Integrin, alpha 3b (itga3b) in Danio rerio [ENSDARP00000096662]

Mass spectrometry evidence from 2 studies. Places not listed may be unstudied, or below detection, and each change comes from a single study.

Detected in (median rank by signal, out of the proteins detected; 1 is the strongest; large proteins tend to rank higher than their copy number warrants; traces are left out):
* ventricle — no. 1500 of 5000 (1 study)
* atrium — no. 1800 of 5300 (1 study)
* larval trunk — no. 2900 of 5700 (1 study)